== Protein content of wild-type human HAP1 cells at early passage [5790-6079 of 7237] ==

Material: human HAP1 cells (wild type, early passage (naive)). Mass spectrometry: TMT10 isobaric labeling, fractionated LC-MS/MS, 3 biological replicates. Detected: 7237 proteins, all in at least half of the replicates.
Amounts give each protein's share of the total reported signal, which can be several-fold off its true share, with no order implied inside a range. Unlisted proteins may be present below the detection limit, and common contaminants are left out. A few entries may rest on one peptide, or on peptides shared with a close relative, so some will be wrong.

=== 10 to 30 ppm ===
ABCA2 (ATP-binding cassette sub-family A member 2); ABCD1 (ATP-binding cassette sub-family D member 1); ABHD14A-ACY1 (Protein ABHD14A-ACY1); ABHD18 (Protein ABHD18); ACAD8 (Isobutyryl-CoA dehydrogenase, mitochondrial); ADCY7 (Adenylate cyclase type 7); AEN (Apoptosis-enhancing nuclease); AFF1 (AF4/FMR2 family member 1); AGTRAP (Type-1 angiotensin II receptor-associated protein); AIRIM (AFG2-interacting ribosome maturation factor); AKR1C1 (Aldo-keto reductase family 1 member C1); ALG8 (Probable dolichyl pyrophosphate Glc1Man9GlcNAc2 alpha-1,3-glucosyltransferase); AMMECR1 (Nuclear protein AMMECR1); AP1G2 (AP-1 complex subunit gamma-like 2); APPBP2 (Amyloid protein-binding protein 2); ARL5B (ADP-ribosylation factor-like protein 5B); ARRB1 (Beta-arrestin-1); ASXL2 (Putative Polycomb group protein ASXL2); ATF6B (Cyclic AMP-dependent transcription factor ATF-6 beta); ATG101 (Autophagy-related protein 101); ATG4B (Cysteine protease ATG4B); ATP9B (Probable phospholipid-transporting ATPase IIB); AUTS2 (Autism susceptibility gene 2 protein); BAG1 (BAG family molecular chaperone regulator 1); BBS2 (Bardet-Biedl syndrome 2 protein homolog); BCL7C (B-cell CLL/lymphoma 7 protein family member C); BRMS1 (Breast cancer metastasis-suppressor 1); BTBD1 (BTB/POZ domain-containing protein 1).
C18orf21 (UPF0711 protein C18orf21); C1GALT1 (Glycoprotein-N-acetylgalactosamine 3-beta-galactosyltransferase 1); C2CD2 (C2 domain-containing protein 2); C2CD2L (Phospholipid transfer protein C2CD2L); C2orf76 (UPF0538 protein C2orf76); CA13 (Carbonic anhydrase 13); CA8 (Carbonic anhydrase-related protein); CACHD1 (VWFA and cache domain-containing protein 1); CAPN5 (Calpain-5); CARMIL2 (Capping protein, Arp2/3 and myosin-I linker protein 2); CCDC127 (Coiled-coil domain-containing protein 127); CCDC174 (Coiled-coil domain-containing protein 174); CCNYL1 (Cyclin-Y-like protein 1); CDC6 (Cell division control protein 6 homolog); CDK18 (Cyclin-dependent kinase 18); CDR2L (Cerebellar degeneration-related protein 2-like); CDS2 (Phosphatidate cytidylyltransferase 2); CEBPG (CCAAT/enhancer-binding protein gamma); CENPN (Centromere protein N); CEP43 (Centrosomal protein 43); CEP83 (Centrosomal protein of 83 kDa); CEPT1 (Choline/ethanolaminephosphotransferase 1); CERS1 (Ceramide synthase 1); CFAP410 (Cilia- and flagella-associated protein 410); CHCHD1 (Small ribosomal subunit protein mS37); CMC2 (COX assembly mitochondrial protein 2 homolog); CMTM4 (CKLF-like MARVEL transmembrane domain-containing protein 4); CMTR2 (Cap-specific mRNA (nucleoside-2'-O-)-methyltransferase 2).
CNOT8 (CCR4-NOT transcription complex subunit 8); COLGALT2 (Procollagen galactosyltransferase 2); COPS8 (COP9 signalosome complex subunit 8); CORO6 (Coronin); COX20 (Cytochrome c oxidase assembly protein COX20, mitochondrial); COX5B (Cytochrome c oxidase subunit 5B, mitochondrial); COX6B1 (Cytochrome c oxidase subunit 6B1); CRBN (Protein cereblon); CSNK1E (Casein kinase I isoform epsilon); DCAF4 (DDB1- and CUL4-associated factor 4); DDX11 (ATP-dependent DNA helicase DDX11); DECR2 (Peroxisomal 2,4-dienoyl-CoA reductase); DEPTOR (DEP domain-containing mTOR-interacting protein); DERL2 (Derlin-2); DFFA (DNA fragmentation factor subunit alpha); DIS3L (DIS3-like exonuclease 1); DLGAP1 (Disks large-associated protein 1); DNAJC25 (DnaJ homolog subfamily C member 25); DNAL1 (Dynein axonemal light chain 1); DNPH1 (5-hydroxymethyl-dUMP N-hydrolase); EBAG9 (Receptor-binding cancer antigen-expressed on SiSo cells); EIF1AD (Probable RNA-binding protein EIF1AD); EIF1B (Eukaryotic translation initiation factor 1b); ENPP4 (Bis(5'-adenosyl)-triphosphatase ENPP4); EPT1 (Ethanolaminephosphotransferase 1); EXO1 (Exonuclease 1); FAM193A (Protein FAM193A); FAM193B (Protein FAM193B).
FAM76A (Protein FAM76A); FANCA (Fanconi anemia group A protein); FCHSD2 (F-BAR and double SH3 domains protein 2); FGD4 (FYVE, RhoGEF and PH domain-containing protein 4); FIG4 (Polyphosphoinositide phosphatase); FREM2 (FRAS1-related extracellular matrix protein 2); GAS2L1 (GAS2-like protein 1); GBA2 (Non-lysosomal glucosylceramidase); GDE1 (Glycerophosphodiester phosphodiesterase 1); GLTSCR1 (Glioma tumor suppressor candidate region gene 1 protein); GM2A (Ganglioside GM2 activator); GNAZ (Guanine nucleotide-binding protein G(z) subunit alpha); GPATCH11 (G patch domain-containing protein 11); GPR89B (Golgi pH regulator B); GTPBP2 (GTP-binding protein 2); H1-6 (Histone H1t); HAPLN3 (Hyaluronan and proteoglycan link protein 3); HCLS1 (Hematopoietic lineage cell-specific protein); HDAC8 (Histone deacetylase 8); HDHD3 (Haloacid dehalogenase-like hydrolase domain-containing protein 3); HMGXB4 (HMG domain-containing protein 4); HSD17B8 ((3R)-3-hydroxyacyl-CoA dehydrogenase); IFRD2 (Interferon-related developmental regulator 2); INA (Alpha-internexin); ING4 (Inhibitor of growth protein 4); INPP5K (Inositol polyphosphate 5-phosphatase K); ISL2 (Insulin gene enhancer protein ISL-2); ITFG2 (KICSTOR complex protein ITFG2).
ITM2B (Integral membrane protein 2B); ITPKC (Inositol-trisphosphate 3-kinase C); JPT1 (Jupiter microtubule associated homolog 1); KCTD18 (BTB/POZ domain-containing protein KCTD18); KDM4B (Lysine-specific demethylase 4B); KDM4D (Lysine-specific demethylase 4D); KLF5 (Krueppel-like factor 5); KLHL42 (Kelch-like protein 42); KRIT1 (Krev interaction trapped protein 1); L1RE1 (LINE-1 retrotransposable element ORF1 protein); LAMA5 (Laminin subunit alpha-5); LGALSL (Galectin-related protein); LMBRD1 (Lysosomal cobalamin transport escort protein LMBD1); LPCAT4 (Lysophospholipid acyltransferase LPCAT4); LRP4 (Low-density lipoprotein receptor-related protein 4); LZIC (Protein LZIC); MAFG (Transcription factor MafG); MAPK8IP3 (C-Jun-amino-terminal kinase-interacting protein 3); MAPKAPK5 (MAP kinase-activated protein kinase 5); MBTD1 (MBT domain-containing protein 1); MED13L (Mediator of RNA polymerase II transcription subunit 13-like); MED26 (Mediator of RNA polymerase II transcription subunit 26); MED8 (Mediator of RNA polymerase II transcription subunit 8); MEF2D (Myocyte-specific enhancer factor 2D); METTL1 (tRNA (guanine-N(7)-)-methyltransferase); METTL6 (Methyltransferase-like protein 6); MEX3D (RNA-binding protein MEX3D); MFSD8 (Major facilitator superfamily domain-containing protein 8).
MICA (MHC class I polypeptide-related sequence A); MLST8 (Target of rapamycin complex subunit LST8); MLYCD (Malonyl-CoA decarboxylase, mitochondrial); MPPED2 (Metallophosphoesterase MPPED2); MRPL10 (Large ribosomal subunit protein uL10m); MRPL14 (Large ribosomal subunit protein uL14m); MRPL53 (Large ribosomal subunit protein mL53); MRPL54 (Large ribosomal subunit protein mL54); MSL1 (Male-specific lethal 1 homolog); MSL3 (MSL complex subunit 3); MTERF4 (Transcription termination factor 4, mitochondrial); MTFR2 (Mitochondrial fission regulator 2); MTG2 (Mitochondrial ribosome-associated GTPase 2); MTRF1 (Peptide chain release factor 1, mitochondrial); MYC (Myc proto-oncogene protein); MYL6 (Myosin light polypeptide 6); MYORG (Myogenesis-regulating glycosidase); NAB1 (NGFI-A binding protein 1 (EGR1 binding protein 1), isoform CRA_b); NAB2 (NGFI-A-binding protein 2); NANP (N-acylneuraminate-9-phosphatase); NAXD (ATP-dependent (S)-NAD(P)H-hydrate dehydratase); NBR1 (Next to BRCA1 gene 1 protein); NDRG2 (Protein NDRG2); NDUFB7 (NADH dehydrogenase [ubiquinone] 1 beta subcomplex subunit 7); NDUFS6 (NADH dehydrogenase [ubiquinone] iron-sulfur protein 6, mitochondrial); NME6 (Nucleoside diphosphate kinase); NPEPL1 (Probable aminopeptidase NPEPL1); NUDT2 (Bis(5'-nucleosyl)-tetraphosphatase [asymmetrical]).
NXNL2 (Nucleoredoxin-like protein 2); ORMDL1 (ORM1-like protein 1); OXSM (3-oxoacyl-[acyl-carrier-protein] synthase, mitochondrial); PANX1 (Pannexin-1); PARS2 (Probable proline--tRNA ligase, mitochondrial); PBX2 (Pre-B-cell leukemia transcription factor 2); PCBD2 (Pterin-4-alpha-carbinolamine dehydratase 2); PEX2 (Peroxisome biogenesis factor 2); PEX5 (Peroxisomal targeting signal 1 receptor); PHF20 (PHD finger protein 20); PIAS4 (E3 SUMO-protein ligase PIAS4); PIEZO1 (Piezo-type mechanosensitive ion channel component 1); PIP5K1C (Phosphatidylinositol 4-phosphate 5-kinase type-1 gamma); PJA2 (E3 ubiquitin-protein ligase Praja-2); PLD2 (Phospholipase D2); PNKD (Probable thioesterase PNKD); PNPLA2 (Patatin-like phospholipase domain-containing protein 2); POMGNT2 (Protein O-linked-mannose beta-1,4-N-acetylglucosaminyltransferase 2); PPP1R35 (Protein phosphatase 1 regulatory subunit 35); PRDM10 (PR domain zinc finger protein 10); PRKD1 (Serine/threonine-protein kinase); PTAR1 (Protein prenyltransferase alpha subunit repeat-containing protein 1); PTEN (Phosphatidylinositol 3,4,5-trisphosphate 3-phosphatase and dual-specificity protein phosphatase PTEN); PTPN18 (Tyrosine-protein phosphatase non-receptor type 18); PTPRU (Receptor-type tyrosine-protein phosphatase U); R3HCC1L (Coiled-coil domain-containing protein R3HCC1L); RAB2B (Ras-related protein Rab-2B); RAB39A (Ras-related protein Rab-39A).
RADIL (Ras-associating and dilute domain-containing protein); RASSF2 (Ras association domain-containing protein 2); RASSF8 (Ras association domain-containing protein 8); RAVER2 (Ribonucleoprotein PTB-binding 2); RCE1 (CAAX prenyl protease 2); RETREG2 (Reticulophagy regulator 2); RIOK3 (Serine/threonine-protein kinase RIO3); RMI1 (RecQ-mediated genome instability protein 1); RNASEL (2-5A-dependent ribonuclease); RPUSD4 (Pseudouridylate synthase RPUSD4, mitochondrial); RTEL1 (Regulator of telomere elongation helicase 1); RTN2 (Reticulon); RUFY3 (Protein RUFY3); SARM1 (NAD(+) hydrolase SARM1); SDHC (Succinate dehydrogenase cytochrome b560 subunit, mitochondrial); SEMA4C (Semaphorin-4C); SF3B4 (Splicing factor 3B subunit 4); SFXN5 (Sideroflexin-5); SGO1 (Shugoshin 1); SLC12A4 (Solute carrier family 12 member 4); SLC16A10 (Monocarboxylate transporter 10); SLC17A5 (Sialin); SLC30A3 (Zinc transporter 3); SLC39A11 (Zinc transporter ZIP11); SLC39A6 (Zinc transporter ZIP6); SLC39A7 (Zinc transporter SLC39A7); SLC41A3 (Solute carrier family 41 member 3); SLC7A11 (Cystine/glutamate transporter).
SLC9A7 (Sodium/hydrogen exchanger); SLITRK2 (SLIT and NTRK-like protein 2); SMIM8 (Small integral membrane protein 8); SMPD2 (Sphingomyelin phosphodiesterase 2); SNX15 (Sorting nexin-15); SPICE1 (Spindle and centriole-associated protein 1); SPIN4 (Spindlin-4); SPINDOC (Spindlin interactor and repressor of chromatin-binding protein); SRF (Serum response factor); SRI (Sorcin); STAM2 (Signal transducing adapter molecule 2); STEAP3 (Metalloreductase STEAP3); STK35 (Serine/threonine-protein kinase 35); STRADA (STE20-related kinase adapter protein alpha); SUCO (SUN domain-containing ossification factor); SUPT20H (Transcription factor SPT20 homolog); SVIP (Small VCP/p97-interacting protein); SYAP1 (Synapse-associated protein 1); SYNGR1 (Synaptogyrin-1); SZT2 (KICSTOR complex protein SZT2); TAB3 (TAK1-binding protein 3, isoform CRA_c); TAF3 (Transcription initiation factor TFIID subunit 3); TARBP1 (tRNA (guanosine(18)-2'-O)-methyltransferase TARBP1); TBC1D12 (TBC1 domain family member 12); TBX1 (T-box transcription factor TBX1); TCP11L1 (T-complex protein 11-like protein 1); THAP9 (DNA transposase THAP9); TK1 (Thymidine kinase).
TMEM259 (Membralin); TMUB1 (Transmembrane and ubiquitin-like domain-containing protein 1); TPRKB (EKC/KEOPS complex subunit TPRKB); TRAF3 (TNF receptor-associated factor 3); TRUB2 (Pseudouridylate synthase TRUB2, mitochondrial); TTC33 (Tetratricopeptide repeat protein 33); TUSC3 (Tumor suppressor candidate 3); TXNDC15 (Thioredoxin domain-containing protein 15); UBE2J1 (Ubiquitin-conjugating enzyme E2 J1); UBXN2B (UBX domain-containing protein 2B); UCK1 (Uridine-cytidine kinase 1); UPF3A (Regulator of nonsense transcripts 3A); UPP1 (Uridine phosphorylase 1); USP20 (Ubiquitin carboxyl-terminal hydrolase 20); USP33 (Ubiquitin carboxyl-terminal hydrolase 33); USP6NL (USP6 N-terminal-like protein); UTF1 (Undifferentiated embryonic cell transcription factor 1); UTP23 (rRNA-processing protein UTP23 homolog); VAMP3 (Vesicle-associated membrane protein 3); VANGL1 (Vang-like protein 1); WDR19 (WD repeat-containing protein 19); WDR37 (WD repeat-containing protein 37); WIPF1 (WAS/WASL-interacting protein family member 1); WWC1 (Protein KIBRA); ZDHHC5 (Palmitoyltransferase ZDHHC5); ZFP36L2 (Zinc finger protein 36, C3H1 type-like 2); ZMAT5 (Zinc finger matrin-type protein 5); ZNF195 (Zinc finger protein 195).
ZNF280D (Zinc finger protein 280D); ZNF444 (Zinc finger protein 444); ZNF445 (Zinc finger protein 445); ZNF655 (Zinc finger protein 655); ZNF813 (Zinc finger protein 813); ZNF92 (Zinc finger protein 92); ZNFX1 (NFX1-type zinc finger-containing protein 1); ZNHIT2 (Zinc finger HIT domain-containing protein 2); ZWINT (Outer kinetochore KNL1 complex subunit ZWINT); ZXDC (Zinc finger protein ZXDC).